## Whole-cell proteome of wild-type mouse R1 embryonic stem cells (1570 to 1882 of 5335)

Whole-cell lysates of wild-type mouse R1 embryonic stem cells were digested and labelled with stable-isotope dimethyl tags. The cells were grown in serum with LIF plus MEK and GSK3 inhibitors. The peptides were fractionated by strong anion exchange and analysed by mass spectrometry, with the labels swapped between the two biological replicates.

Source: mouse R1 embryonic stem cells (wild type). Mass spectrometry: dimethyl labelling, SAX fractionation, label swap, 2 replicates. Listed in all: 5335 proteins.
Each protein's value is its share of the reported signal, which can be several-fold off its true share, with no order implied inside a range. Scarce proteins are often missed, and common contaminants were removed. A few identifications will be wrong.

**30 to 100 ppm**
symbol	protein name
Aaas	Aladin
Aamp	Angio-associated migratory cell protein
Abcf3	ATP-binding cassette sub-family F member 3
Abi1	Abl interactor 1
Acbd6	Acyl-CoA-binding domain-containing protein 6
Aco1	Cytoplasmic aconitate hydratase
Add3	Gamma-adducin
Adpgk	ADP-dependent glucokinase
Adrm1	Proteasomal ubiquitin receptor ADRM1
Agfg1	Arf-GAP domain and FG repeat-containing protein 1
Ago2	Protein argonaute-2
Ahcyl1	S-adenosylhomocysteine hydrolase-like protein 1
Ak1	Adenylate kinase isoenzyme 1
Akr7a2	Aflatoxin B1 aldehyde reductase member 2
Amt	Aminomethyltransferase, mitochondrial
Ankrd28	Serine/threonine-protein phosphatase 6 regulatory ankyrin repeat subunit A
Ap1s1	AP-1 complex subunit sigma-1A
Arf4	ADP-ribosylation factor 4
Arf5	ADP-ribosylation factor 5
Arfgap1	ADP-ribosylation factor GTPase-activating protein 1
Arfgef2	Brefeldin A-inhibited guanine nucleotide-exchange protein 2
Armc8	Armadillo repeat-containing protein 8
Arpc3	Actin-related protein 2/3 complex subunit 3
Arpc4	Actin-related protein 2/3 complex subunit 4
Ascc3	Activating signal cointegrator 1 complex subunit 3
Asph	Aspartyl/asparaginyl beta-hydroxylase
Atg3	Ubiquitin-like-conjugating enzyme ATG3
Atg7	Ubiquitin-like modifier-activating enzyme ATG7
Atp6v1f	V-type proton ATPase subunit F
Atxn2	Ataxin-2
AU018091	Expressed sequence AU018091
Bag3	BAG family molecular chaperone regulator 3
Bckdhb	2-oxoisovalerate dehydrogenase subunit beta, mitochondrial
Bclaf1	BCL2-associated transcription factor 1
Bdh1	D-beta-hydroxybutyrate dehydrogenase, mitochondrial
Brk1	Protein BRICK1
Btf3l4	Transcription factor BTF3 homolog 4
Cbl	E3 ubiquitin-protein ligase CBL
Cbr3	Carbonyl reductase [NADPH] 3
Cbx5	Chromobox protein homolog 5
Ccdc47	PAT complex subunit CCDC47
Ccna2	Cyclin-A2
Cdc34	Ubiquitin-conjugating enzyme E2 R1
Cdc73	Parafibromin
Chaf1b	Chromatin assembly factor 1 subunit B
Chchd3	MICOS complex subunit Mic19
Chek1	Serine/threonine-protein kinase Chk1
Ciao1	Probable cytosolic iron-sulfur protein assembly protein CIAO1
Cit	Citron Rho-interacting kinase
Clic4	Chloride intracellular channel protein 4
Clptm1	Putative lipid scramblase CLPTM1
Clpx	ATP-dependent clpX-like chaperone, mitochondrial
Cnot11	CCR4-NOT transcription complex subunit 11
Cnot3	CCR4-NOT transcription complex subunit 3
Cog4	Conserved oligomeric Golgi complex subunit 4
Commd3	COMM domain-containing protein 3
Cops8	COP9 signalosome complex subunit 8
Coro1c	Coronin-1C
Cpsf1	Cleavage and polyadenylation specificity factor subunit 1
Cstf1	Cleavage stimulation factor subunit 1
Cstf2	Cleavage stimulation factor subunit 2
Ctsa	Lysosomal protective protein
Cyc1	Cytochrome c1, heme protein, mitochondrial
Cyp51a1	Lanosterol 14-alpha demethylase
Czib	CXXC motif containing zinc binding protein
Dars2	Aspartate--tRNA ligase, mitochondrial
Dbi	Acyl-CoA-binding protein
Dbnl	Drebrin-like protein
Dcaf1	DDB1- and CUL4-associated factor 1
Dcaf8	DDB1- and CUL4-associated factor 8
Ddah1	N(G),N(G)-dimethylarginine dimethylaminohydrolase 1
Ddi2	Protein DDI1 homolog 2
Ddx18	ATP-dependent RNA helicase DDX18
Degs1	Sphingolipid delta(4)-desaturase DES1
Dera	Deoxyribose-phosphate aldolase
Dhcr24	Delta(24)-sterol reductase
Dhcr7	7-dehydrocholesterol reductase
Dimt1	Dimethyladenosine transferase
Dkc1	H/ACA ribonucleoprotein complex subunit DKC1
Dlg1	Disks large homolog 1
Dlgap5	Disks large-associated protein 5
Dnaaf5	Dynein axonemal assembly factor 5
Dnajc21	DnaJ homolog subfamily C member 21
Dnase2	Deoxyribonuclease-2-alpha
Dnmt3l	DNA (cytosine-5)-methyltransferase 3-like
Eif2b3	Translation initiation factor eIF2B subunit gamma
Eif2b4	Translation initiation factor eIF2B subunit delta
Eif4e2	Eukaryotic translation initiation factor 4E type 2
Eif6	Eukaryotic translation initiation factor 6
Elp3	Elongator complex protein 3
Emc7	Endoplasmic reticulum membrane protein complex subunit 7
Eml2	Echinoderm microtubule-associated protein-like 2
Enoph1	Enolase-phosphatase E1
Eny2	Transcription and mRNA export factor ENY2
Esyt1	Extended synaptotagmin-1
Exosc3	Exosome complex component RRP40
Exosc5	Exosome complex component RRP46
Fam25a	Protein FAM25A
Fanci	Fanconi anemia group I protein homolog
Far1	Fatty acyl-CoA reductase 1
Fbxo30	F-box only protein 30
Fhl1	Four and a half LIM domains protein 1
Fkbp6	Inactive peptidyl-prolyl cis-trans isomerase FKBP6
Fkbp8	Peptidyl-prolyl cis-trans isomerase FKBP8
Folr1	Folate receptor alpha
Ftsj3	pre-rRNA 2'-O-ribose RNA methyltransferase FTSJ3
Gak	Cyclin-G-associated kinase
Gcdh	Glutaryl-CoA dehydrogenase, mitochondrial
Glul	Glutamine synthetase
Gnai3	Guanine nucleotide-binding protein G(i) subunit alpha-3
Gnl1	Guanine nucleotide-binding protein-like 1
Gpx4	Phospholipid hydroperoxide glutathione peroxidase GPX4
Grwd1	Glutamate-rich WD repeat-containing protein 1
Gsto1	Glutathione S-transferase omega-1
H2az2/H2az1	Histone H2A.V
H3c2/H3c1/H3-3a/…	Histone H3.2
Hebp1	Heme-binding protein 1
Hirip3	HIRA-interacting protein 3
Hmbs	Porphobilinogen deaminase
Hmces	Abasic site processing protein HMCES
Hmmr	Hyaluronan mediated motility receptor
Hpf1	Histone PARylation factor 1
Hsd17b11	Estradiol 17-beta-dehydrogenase 11
Hspbp1	Hsp70-binding protein 1
Ints9	Integrator complex subunit 9
Iqgap3	IQ motif containing GTPase activating protein 3
Ist1	IST1 homolog
Ivns1abp	Influenza virus NS1A-binding protein homolog
Jup	Junction plakoglobin
Kdm5c	Lysine-specific demethylase 5C
Kif23	Kinesin-like protein KIF23
Kif2c	Kinesin-like protein KIF2C
Kifbp	KIF-binding protein
Kit	Mast/stem cell growth factor receptor Kit
Kras	GTPase KRas
Lire1	LINE-1 retrotransposable element ORF1 protein
Llph	Protein LLP homolog
Lrrc57	Leucine-rich repeat-containing protein 57
Lsg1	Large subunit GTPase 1 homolog
Ltv1	Protein LTV1 homolog
Lyar	Cell growth-regulating nucleolar protein
M6pr	Cation-dependent mannose-6-phosphate receptor
Mad1l1	Mitotic spindle assembly checkpoint protein MAD1
Mbd3	Methyl-CpG-binding domain protein 3
Mcm3ap	Germinal-center associated nuclear protein
Mcts1	Malignant T-cell-amplified sequence 1
Memo1	Protein MEMO1
Metap1	Methionine aminopeptidase 1
Mettl16	RNA N(6)-adenosine-methyltransferase METTL16
Mettl3	N(6)-adenosine-methyltransferase catalytic subunit METTL3
Mfn1	Mitofusin-1
Mpdu1	Mannose-P-dolichol utilization defect 1 protein
Mrpl39	Large ribosomal subunit protein mL39
Mrpl4	Large ribosomal subunit protein uL4m
Mrps18b	Small ribosomal subunit protein mS40
Mrps26	Small ribosomal subunit protein mS26
Mrps7	Small ribosomal subunit protein uS7m
Mrps9	Small ribosomal subunit protein uS9m
Myo1b	Unconventional myosin-Ib
Myo1e	Unconventional myosin-Ie
Naa35	N-alpha-acetyltransferase 35, NatC auxiliary subunit
Nars2	Asparaginyl-tRNA synthetase
Ndufa11	NADH dehydrogenase [ubiquinone] 1 alpha subcomplex subunit 11
Ndufb10	NADH dehydrogenase [ubiquinone] 1 beta subcomplex subunit 10
Ndufb5	NADH dehydrogenase [ubiquinone] 1 beta subcomplex subunit 5, mitochondrial
Nedd8	Ubiquitin-like protein NEDD8
Nelfa	Negative elongation factor A
Nemf	Ribosome quality control complex subunit NEMF
Nip7	60S ribosome subunit biogenesis protein NIP7 homolog
Nipsnap3b	Protein NipSnap homolog 3B
Nmral1	NmrA-like family domain-containing protein 1
Nob1	RNA-binding protein NOB1
Noc4l	CCAAT-binding factor domain-containing protein
Nop58	Nucleolar protein 58
Nosip	Nitric oxide synthase-interacting protein
Npc2	NPC intracellular cholesterol transporter 2
Npm3	Nucleoplasmin-3
Nptn	Neuroplastin
Nsdhl	Sterol-4-alpha-carboxylate 3-dehydrogenase, decarboxylating
Nudt4	Diphosphoinositol polyphosphate phosphohydrolase 2
Nup58	Nucleoporin p58/p45
Nvl	Nuclear valosin-containing protein-like
Ostf1	Osteoclast-stimulating factor 1
Oxct1	Succinyl-CoA:3-ketoacid coenzyme A transferase 1, mitochondrial
Pc	Pyruvate carboxylase, mitochondrial
Pcnt	Pericentrin
Pdk1	[Pyruvate dehydrogenase (acetyl-transferring)] kinase isozyme 1, mitochondrial
Pdlim5	PDZ and LIM domain protein 5
Pecam1	Platelet endothelial cell adhesion molecule
Pgm1	Phosphoglucomutase-1
Pgp	Glycerol-3-phosphate phosphatase
Pgrmc2	Membrane-associated progesterone receptor component 2
Picalm	Phosphatidylinositol-binding clathrin assembly protein
Pik3c3	Phosphatidylinositol 3-kinase catalytic subunit type 3
Pin4	Peptidyl-prolyl cis-trans isomerase NIMA-interacting 4
Pipox	Peroxisomal sarcosine oxidase
Plcb3	1-phosphatidylinositol 4,5-bisphosphate phosphodiesterase beta-3
Plpbp	Pyridoxal phosphate homeostasis protein
Pnn	Pinin
Pola2	DNA polymerase alpha subunit B
Polr2c	DNA-directed RNA polymerase II subunit RPB3
Polr3b	DNA-directed RNA polymerase III subunit RPC2
Por	NADPH--cytochrome P450 reductase
Ppil2	RING-type E3 ubiquitin-protein ligase PPIL2
Ppm1a	Protein phosphatase 1A
Ppme1	Protein phosphatase methylesterase 1
Ppp1ca	Serine/threonine-protein phosphatase PP1-alpha catalytic subunit
Prkag1	5'-AMP-activated protein kinase subunit gamma-1
Prkar2a	cAMP-dependent protein kinase type II-alpha regulatory subunit
Prmt7	Protein arginine N-methyltransferase 7
Prpf38a	Pre-mRNA-splicing factor 38A
Prpsap2	Phosphoribosyl pyrophosphate synthase-associated protein 2
Psap	Prosaposin
Psme3ip1	PSME3-interacting protein
Psmg2	Proteasome assembly chaperone 2
Ptk2	Focal adhesion kinase 1
Ptpn1	Tyrosine-protein phosphatase non-receptor type 1
Pum2	Pumilio RNA-binding family member 2
Pyst3	Dual specificity protein phosphatase
Rab10	Ras-related protein Rab-10
Rabgap1	Rab GTPase-activating protein 1
Rad23a	UV excision repair protein RAD23 homolog A
Rai14	Ankycorbin
Rala	Ras-related protein Ral-A
Rap1b	Ras-related protein Rap-1b
Rbm17	Splicing factor 45
Rexo2	Oligoribonuclease, mitochondrial
Rheb	GTP-binding protein Rheb
Rif1	Telomere-associated protein RIF1
Riok2	Serine/threonine-protein kinase RIO2
Rock2	Rho-associated protein kinase 2
Rpl29	Large ribosomal subunit protein eL29
Rrbp1	Ribosome-binding protein 1
Rsl1d1	Ribosomal L1 domain-containing protein 1
Saal1	Protein SAAL1
Samm50	Sorting and assembly machinery component 50 homolog
Scpep1	Retinoid-inducible serine carboxypeptidase
Scrib	Protein scribble homolog
Sdad1	Protein SDA1 homolog
Sec14l1	SEC14-like protein 1
Sec61a1/Sec61a2	Protein transport protein Sec61 subunit alpha isoform 1
Sephs1	Selenide, water dikinase 1
Septin10	Septin-10
Setd3	Actin-histidine N-methyltransferase
Setdb1	Histone-lysine N-methyltransferase SETDB1
Sf1	Splicing factor 1
Sf3a2	Splicing factor 3A subunit 2
Sf3b5	Splicing factor 3B subunit 5
Sh3bp1	SH3 domain-binding protein 1
Shcbp1	SHC SH2 domain-binding protein 1
Sirt1	NAD-dependent protein deacetylase sirtuin-1
Skic8	Superkiller complex protein 8
Slc25a20	Mitochondrial carnitine/acylcarnitine carrier protein
Slc7a1	High affinity cationic amino acid transporter 1
Smg8	Nonsense-mediated mRNA decay factor SMG8
Smndc1	Survival of motor neuron-related-splicing factor 30
Snap23	Synaptosomal-associated protein 23
Snrpa	U1 small nuclear ribonucleoprotein A
Snrpb2	U2 small nuclear ribonucleoprotein B''
Snrpg	Small nuclear ribonucleoprotein G
Spcs1	Signal peptidase complex subunit 1
Spg21	Maspardin
Spint1	Kunitz-type protease inhibitor 1
Srprb	Signal recognition particle receptor subunit beta
Stk38	Serine/threonine-protein kinase 38
Stmn1	Stathmin
Stt3b	Dolichyl-diphosphooligosaccharide--protein glycosyltransferase subunit STT3B
Stub1	E3 ubiquitin-protein ligase CHIP
Suclg2	Succinate--CoA ligase [GDP-forming] subunit beta, mitochondrial
Supv3l1	ATP-dependent RNA helicase SUPV3L1, mitochondrial
Swap70	Switch-associated protein 70
Tbc1d13	TBC1 domain family member 13
Tbcd	Tubulin-specific chaperone D
Tbl1x	F-box-like/WD repeat-containing protein TBL1X
Tdrp	Testis development-related protein
Tet2	Methylcytosine dioxygenase TET2
Tfg	PB1 domain-containing protein
Thyn1	Thymocyte nuclear protein 1
Tiprl	TIP41-like protein
Tle3	Transducin-like enhancer protein 3
Tm9sf2	Transmembrane 9 superfamily member 2
Tma7	Translation machinery-associated protein 7
Tmed9	Transmembrane emp24 domain-containing protein 9
Tor1aip2	Torsin-1A-interacting protein 2
Trim33	E3 ubiquitin-protein ligase TRIM33
Trmt1	tRNA (guanine(26)-N(2))-dimethyltransferase
Trrap	Transformation/transcription domain-associated protein
Tsen34	tRNA-splicing endonuclease subunit Sen34
Ttk	Dual specificity protein kinase TTK
Tubgcp3	Gamma-tubulin complex component 3
Twf2	Twinfilin-2
Txndc12	Thioredoxin domain-containing protein 12
Ube2s	Ubiquitin-conjugating enzyme E2 S
Ublcp1	Ubiquitin-like domain-containing CTD phosphatase 1
Ubr2	E3 ubiquitin-protein ligase UBR2
Ung	Uracil-DNA glycosylase
Upf2	Regulator of nonsense transcripts 2
Uqcrb	Cytochrome b-c1 complex subunit 7
Urod	Uroporphyrinogen decarboxylase
Usp10	Ubiquitin carboxyl-terminal hydrolase 10
Usp28	Ubiquitin carboxyl-terminal hydrolase 28
Usp47	Ubiquitin carboxyl-terminal hydrolase 47
Usp8	Ubiquitin carboxyl-terminal hydrolase 8
Vasp	Vasodilator-stimulated phosphoprotein
Vps36	Vacuolar protein-sorting-associated protein 36
Vrk1	Serine/threonine-protein kinase VRK1
Washc4	WASH complex subunit 4
Wdr4	tRNA (guanine-N(7)-)-methyltransferase non-catalytic subunit WDR4
Wdr70	WD repeat-containing protein 70
Ythdf2	YTH domain-containing family protein 2
Zbtb8os	Protein archease
Zc3h18	Zinc finger CCCH domain-containing protein 18
Znf638	Zinc finger protein 638